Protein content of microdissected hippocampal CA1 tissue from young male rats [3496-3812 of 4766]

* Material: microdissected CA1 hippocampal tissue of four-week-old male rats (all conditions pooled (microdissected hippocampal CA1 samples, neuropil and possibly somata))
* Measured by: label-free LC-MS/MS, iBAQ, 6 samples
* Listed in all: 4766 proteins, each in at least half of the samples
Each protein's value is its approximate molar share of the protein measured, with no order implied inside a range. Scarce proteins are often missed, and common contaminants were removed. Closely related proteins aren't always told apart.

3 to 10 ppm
A0A0U1RRV0; Aarsd1 (Alanyl-tRNA editing protein Aarsd1); Abcf1 (ATP-binding cassette sub-family F member 1); Abhd17c (Alpha/beta hydrolase domain-containing protein 17C); Acbd5 (Acyl-CoA-binding domain-containing protein 5); Acp2 (Lysosomal acid phosphatase); Acss1 (Acetyl-coenzyme A synthetase); Agap1 (Arf-GAP with GTPase, ANK repeat and PH domain-containing protein 1); Alg5; Amdhd2 (N-acetylglucosamine-6-phosphate deacetylase); Arfgef3 (ARFGEF family member 3); Arg2 (Arginase-2, mitochondrial); Armcx3 (Armadillo repeat-containing X-linked protein 3); Bcat2 (Branched-chain-amino-acid aminotransferase, mitochondrial); Bckdk (Branched-chain alpha-ketoacid dehydrogenase kinase); Brinp2 (BMP/retinoic acid-inducible neural-specific protein 2); C10h17orf75 (Similar to human chromosome 17 open reading frame 75); Cbl (E3 ubiquitin-protein ligase CBL); Ccdc177 (Coiled-coil domain containing 177); Cmtm5 (CKLF-like MARVEL transmembrane domain containing 5); Cnot2 (CCR4-NOT transcription complex subunit 2).
Cnot3 (CCR4-NOT transcription complex, subunit 3); Cpt2 (Carnitine O-palmitoyltransferase 2, mitochondrial); Cx3cl1 (Fractalkine); Dab2ip (Disabled homolog 2-interacting protein); Ddx23 (RNA helicase); Ddx46 (Probable ATP-dependent RNA helicase DDX46); Dpp9 (dipeptidyl-peptidase IV); Eml4 (Echinoderm microtubule-associated protein-like 4); Ephb3 (Receptor protein-tyrosine kinase); Ephb6 (Ephrin type-B receptor 6); Erlin1 (Erlin-1); Fgfr1op2 (FGFR1 oncogene partner 2 homolog); Fmn2 (Formin 2); Fry (Furry-like protein); Gpr37 (Prosaposin receptor GPR37); Grm2 (Metabotropic glutamate receptor 2); Gsdme (Gasdermin E); Herc4 (Probable E3 ubiquitin-protein ligase HERC4); Hmgn5 (High mobility group nucleosome-binding domain-containing protein 5); Hs2st1 (Heparan sulfate 2-O-sulfotransferase 1); Igbp1 (Immunoglobulin-binding protein 1).
Itsn2 (Intersectin 2); Kcmf1 (E3 ubiquitin-protein ligase KCMF1); Kcnb1 (Potassium voltage-gated channel subfamily B member 1); Lactb2 (Endoribonuclease LACTB2); Lrrc8b (Leucine rich repeat containing 8 VRAC subunit B); Maea (E3 ubiquitin-protein transferase MAEA); Maged1 (Melanoma-associated antigen D1); Mettl27 (Methyltransferase like 27); Mrpl15 (Mitochondrial ribosomal protein L15); Mrpl23 (Large ribosomal subunit protein uL23m); Mrpl46 (Large ribosomal subunit protein mL46); Mrpl49 (Large ribosomal subunit protein mL49); Msrb2 (Methionine-R-sulfoxide reductase B2, mitochondrial); Nat14; Nfix (Nuclear factor 1); Nufip2 (Nuclear FMR1 interacting protein 2); Pla2g6 (85/88 kDa calcium-independent phospholipase A2); Pqbp1 (Polyglutamine-binding protein 1); Prrc1 (Protein PRRC1); Prrc2a (Protein PRRC2A); Ptprj (Protein-tyrosine-phosphatase).
Rab31 (Ras-related protein Rab-31); Ralgapa1 (Ral GTPase-activating protein subunit alpha-1); Retreg2 (Reticulophagy regulator 2); Rnf34 (E3 ubiquitin-protein ligase RNF34); Slc4a8 (Electroneutral sodium bicarbonate exchanger 1); Slitrk1 (SLIT and NTRK-like family, member 1); Snrk (SNF-related serine/threonine-protein kinase); Stat1 (Signal transducer and activator of transcription); Ston2 (Stonin-2); Supv3l1 (ATP-dependent RNA helicase SUPV3L1, mitochondrial); Swi5 (DNA repair protein SWI5 homolog); Tab1 (TGF-beta-activated kinase 1 and MAP3K7-binding protein 1); Tcof1 (Treacle ribosome biogenesis factor 1); Trappc11 (Trafficking protein particle complex subunit 11); Trappc14 (Trafficking protein particle complex subunit 14); Trnt1 (CCA tRNA nucleotidyltransferase 1, mitochondrial); Tub (Tubby protein homolog); Tyro3 (Tyrosine-protein kinase receptor TYRO3); Ubap2 (Ubiquitin-associated protein 2); Vps16; Vps36 (Vacuolar protein-sorting-associated protein 36).
Wdr91 (WD repeat-containing protein 91); Wnk2 (non-specific serine/threonine protein kinase); Zdhhc5 (Palmitoyltransferase ZDHHC5).

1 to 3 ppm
Aagab (Alpha- and gamma-adaptin-binding protein p34); Acox1 (Peroxisomal acyl-coenzyme A oxidase 1); Adcy5 (Adenylate cyclase type 5); Adhfe1 (Hydroxyacid-oxoacid transhydrogenase, mitochondrial); Agrn (Agrin); Amt (Aminomethyltransferase); Amz2 (Archaemetzincin-2); Ankrd34a (Ankyrin repeat domain-containing protein 34A); Anxa1 (Annexin A1); Anxa4 (Annexin A4); Arfgef1 (Brefeldin A-inhibited guanine nucleotide-exchange protein 1); Arhgef11 (Rho guanine nucleotide exchange factor 11); Arhgef6 (Rho guanine nucleotide exchange factor 6); Arih2 (E3 ubiquitin-protein ligase ARIH2); Arpc1b (Actin-related protein 2/3 complex subunit 1B); Ass1 (Argininosuccinate synthase); Ate1 (Arginyl-tRNA--protein transferase 1).
B3gat3 (Galactosylgalactosylxylosylprotein 3-beta-glucuronosyltransferase); Bag2 (BAG family molecular chaperone regulator 2); Bag3 (BAG family molecular chaperone regulator 3); Bcl11a (BCL11 transcription factor A); Bcl11b (BCL11 transcription factor B); C5h1orf50 (Similar to human chromosome 1 open reading frame 50); C9orf72 (Guanine nucleotide exchange factor C9orf72 homolog); Ca3 (Carbonic anhydrase 3); Caly (Neuron-specific vesicular protein calcyon); Camsap1 (Calmodulin-regulated spectrin-associated protein 1); Ccar1 (Cell division cycle and apoptosis regulator protein 1); Ccdc25 (Coiled-coil domain-containing protein 25); Ccdc50 (Coiled-coil domain-containing protein 50); Ccdc88a (Coiled coil domain containing 88A); Ccz1 (CCZ1 homolog, vacuolar protein trafficking and biogenesis associated); Cd48 (CD48 antigen); Cdc42bpa (Serine/threonine-protein kinase MRCK alpha).
Cdk17 (Cyclin-dependent kinase 17); Cdk5rap3 (CDK5 regulatory subunit-associated protein 3); Cftr (Cystic fibrosis transmembrane conductance regulator); Cgref1 (Cell growth regulator with EF hand domain protein 1); Cherp (Calcium homeostasis endoplasmic reticulum protein); Chga (Chromogranin-A); Clcn6 (Chloride channel protein); Clmn (Calmin); Clpb (Mitochondrial disaggregase); Coq7 (NADPH-dependent 3-demethoxyubiquinone 3-hydroxylase, mitochondrial); Cpd (Carboxypeptidase D); Cpeb3 (Cytoplasmic polyadenylation element binding protein 3); Cpsf7 (Cleavage and polyadenylation specificity factor subunit 7); Cptp (Ceramide-1-phosphate transfer protein); Crbn (Protein cereblon); Csnk1e (non-specific serine/threonine protein kinase); Cspg4 (Chondroitin sulfate proteoglycan 4).
Cyp7b1 (25-hydroxycholesterol 7-alpha-hydroxylase); Cyth1 (Cytohesin-1); Dact3 (Dishevelled-binding antagonist of beta-catenin 3); Dcaf8 (DDB1- and CUL4-associated factor 8); Dcxr (L-xylulose reductase); Ddrgk1 (DDRGK domain-containing protein 1); Dgke (Diacylglycerol kinase); Dhtkd1 (2-oxoadipate dehydrogenase complex component E1); Dpp8; Dr1 (Protein Dr1); Dsp (Desmoplakin); Ecsit (Evolutionarily conserved signaling intermediate in Toll pathway, mitochondrial); Efnb2; Eif1b (Eukaryotic translation initiation factor 1B); Ephx2 (Bifunctional epoxide hydrolase 2); Ermp1 (Endoplasmic reticulum metallopeptidase 1); Evpl (Envoplakin).
Extl2 (Exostosin-like 2); Fads2 (Acyl-CoA 6-desaturase); Fam91a1 (Fam91a1 protein); Fbxl15 (F-box/LRR-repeat protein 15); Ferry3 (FERRY endosomal RAB5 effector complex subunit 3); Flrt2 (Leucine-rich repeat transmembrane protein FLRT2); Fmnl1 (Formin-like 1); Gabra4 (Gamma-aminobutyric acid receptor subunit alpha-4); Galk2 (N-acetylgalactosamine kinase); Galnt16 (Polypeptide N-acetylgalactosaminyltransferase); Gfer (FAD-linked sulfhydryl oxidase ALR); Glyr1 (Cytokine-like nuclear factor N-PAC); Golga3 (Golgin A3); Golm2 (Protein GOLM2); Gpaa1 (GPI-anchor transamidase component GPAA1); Grid1 (Glutamate receptor ionotropic, delta-1); Gspt2 (G1 to S phase transition 2).
Gtf2i (General transcription factor II-I); Gtpbp1 (GTP-binding protein 1); Gys1 (Glycogen [starch] synthase, muscle); Hcn2 (Potassium/sodium hyperpolarization-activated cyclic nucleotide-gated channel 2); Hdac1 (Histone deacetylase 1); Hdac4 (Histone deacetylase 4); Hexa (Beta-hexosaminidase subunit alpha); Hip1 (Huntingtin interacting protein 1); Hsd17b11 (Estradiol 17-beta-dehydrogenase 11); Igsf21 (Immunoglobulin superfamily member 21); Ilvbl (2-hydroxyacyl-CoA lyase 2); Itga6 (Integrin subunit alpha 6); Itih3 (Inter-alpha-trypsin inhibitor heavy chain H3); Katnal1 (Katanin p60 ATPase-containing subunit A-like 1); Kcna4 (Potassium voltage-gated channel subfamily A member 4); Kcnn2 (Small conductance calcium-activated potassium channel protein 2); Kcnq3 (Potassium voltage-gated channel subfamily KQT member 3).
Kidins220 (Kinase D-interacting substrate of 220 kDa); Kif21b (Kinesin-like protein KIF21B); Ldah (Lipid droplet-associated hydrolase); Lgmn (Legumain); Lsm14b (LSM family member 14B); Luzp1 (Leucine zipper protein 1); Magi1 (Membrane-associated guanylate kinase, WW and PDZ domain-containing protein 1); Map4k5 (Mitogen-activated protein kinase kinase kinase kinase); Mbnl2 (Muscleblind-like protein 2); Mcam (Cell surface glycoprotein MUC18); Mia3 (MIA SH3 domain ER export factor 3); MKL1met (Megakaryoblastic leukemia 1 met); Mon2; Mrpl11 (Large ribosomal subunit protein uL11m); Mrpl14 (Large ribosomal subunit protein uL14m); Mrpl16 (Large ribosomal subunit protein uL16m); Mrpl28 (Large ribosomal subunit protein bL28m).
Mrps30 (Mitochondrial ribosomal protein S30); Mrps31 (Small ribosomal subunit protein mS31); Mtmr6 (Phosphatidylinositol-3,5-bisphosphate 3-phosphatase MTMR6); Mtres1 (Mitochondrial transcription rescue factor 1); Mtrex (Exosome RNA helicase MTR4); Myh14 (Myosin heavy chain 14); Mylk (Myosin light chain kinase, smooth muscle); Nacc1 (Nucleus accumbens-associated protein 1); Nat8l (N-acetylaspartate synthetase); Niban2 (Protein Niban 2); Nid1 (Nidogen 1); Nlrx1 (NLR family member X1); Nol9; Npdc1 (Neural proliferation, differentiation and control, 1); Nup155 (Nuclear pore complex protein Nup155); Nup35 (Nucleoporin NUP35); Nup93 (Nuclear pore complex protein Nup93).
Os9 (Protein OS-9); Osbpl9 (Oxysterol-binding protein); Otud7b; Parvb (Parvin, beta); Pcdh9 (Protocadherin 9); Pde12 (2',5'-phosphodiesterase 12); Pitpnm2 (Phosphatidylinositol transfer protein, membrane-associated 2); Plbd2 (Putative phospholipase B-like 2); Plcl1 (Inactive phospholipase C-like protein 1); Plpp6 (Polyisoprenoid diphosphate/phosphate phosphohydrolase PLPP6); Pnn (Pinin); Ppp1r16a (Protein phosphatase 1 regulatory inhibitor subunit 16B); Ppp1r16b (Protein phosphatase 1 regulatory inhibitor subunit 16B); Ppp4r4 (Protein phosphatase 4, regulatory subunit 4); Ppp6r3 (Protein phosphatase 6, regulatory subunit 3); Psmd10 (Proteasome 26S subunit, non-ATPase 10); Ptgr3 (15-oxoprostaglandin 13-reductase).
Ptpn5 (Tyrosine-protein phosphatase non-receptor type 5); Pum1 (Pumilio homolog 1); R3hdm2 (R3H domain containing 2); Rab3ip (Rab-3A-interacting protein); Rab9a (Ras-related protein Rab-9A); Ranbp6 (Ran-binding protein 6); Raph1 (Ras association (RalGDS/AF-6) and pleckstrin homology domains 1); Rbm42 (RNA-binding protein 42); Rbm4b (RNA-binding protein 4B); Retreg3 (Fam134c protein); Rgs10 (Regulator of G-protein signaling 10); Rgs12 (Regulator of G-protein signaling 12); Rgs17 (Regulator of G-protein signaling 17); Rhof (Ras homolog family member F, filopodia associated); Rims4 (Regulating synaptic membrane exocytosis protein 4); Rmdn1 (Regulator of microtubule dynamics protein 1); Rtn4rl2 (Reticulon-4 receptor-like 2).
Rusf1 (RUS family member 1); Sart1 (U4/U6.U5 tri-snRNP-associated protein 1); Scgn (Secretagogin); Scn8a (Sodium channel protein type 8 subunit alpha); Scpep1 (Retinoid-inducible serine carboxypeptidase); Scrn2 (Secernin-2); Serpinb9; Serpine2 (Glia-derived nexin); Sgpl1 (Sphingosine-1-phosphate lyase 1); Shtn1 (Shootin-1); Slc20a2 (Sodium-dependent phosphate transporter 2); Slc25a19 (Mitochondrial thiamine pyrophosphate carrier); Slc25a25 (Mitochondrial adenyl nucleotide antiporter SLC25A25); Slc25a27 (Mitochondrial uncoupling protein 4); Slc39a6 (Zinc transporter ZIP6); Slco1c1 (Solute carrier organic anion transporter family member 1C1); Slitrk5 (SLIT and NTRK-like family, member 5).
Slmap (Sarcolemmal membrane-associated protein); Sltm (SAFB-like transcription modulator); Smarcd1 (SWI/SNF related, matrix associated, actin dependent regulator of chromatin, subfamily d, member 1); Smc3 (Structural maintenance of chromosomes protein 3); Smcr8 (SMCR8-C9orf72 complex subunit); Spast (Spastin); Spg7 (Mitochondrial inner membrane m-AAA protease component paraplegin); Spin1 (Spindlin-1); Srrm1 (Serine/arginine repetitive matrix protein 1); Stk32c (Serine/threonine-protein kinase 32C); Stk38l (non-specific serine/threonine protein kinase); Stx5 (Syntaxin-5); Surf1 (Surfeit locus protein 1); Syndig1 (Synapse differentiation-inducing gene protein 1); Tanc1 (Protein TANC1); Tbc1d15 (TBC1 domain family, member 15); Tbck (TBC1 domain containing kinase).
Tes (Testin); Tmcc1 (Transmembrane and coiled-coil domain family 1); Tmcc2 (Transmembrane and coiled-coil domain family 2); Tmem132a (Transmembrane protein 132A); Tpm2 (Tropomyosin beta chain); U2surp (U2 snRNP-associated SURP domain containing); Ubac1 (Ubiquitin-associated domain-containing protein 1); Ubac2 (Ubiquitin-associated domain-containing protein 2); Ublcp1 (Ubiquitin-like domain-containing CTD phosphatase 1); Ubxn7 (UBX domain-containing protein 7); Ufl1 (E3 UFM1-protein ligase 1); Ufsp2 (Ufm1-specific protease 2); Usp11 (Ubiquitin carboxyl-terminal hydrolase 11); Usp39 (Ubiquitin carboxyl-terminal hydrolase 39); Vkorc1l1 (Vitamin K epoxide reductase complex subunit 1-like protein 1); Vps13a (Vacuolar protein sorting 13 homolog A); Vps35l (VPS35 endosomal protein-sorting factor-like).
Wasf2 (Wiskott-Aldrich syndrome protein family member); Washc5 (WASH complex subunit 5); Wipf2 (WAS/WASL interacting protein family, member 2); Yes1 (Tyrosine-protein kinase Yes); Ylpm1 (YLP motif-containing protein 1); Zc3h15 (Zinc finger CCCH domain-containing protein 15); Zmym3 (Zmym3 protein); Zng1 (Zinc-regulated GTPase metalloprotein activator 1); Zranb2 (Zinc finger Ran-binding domain-containing protein 2).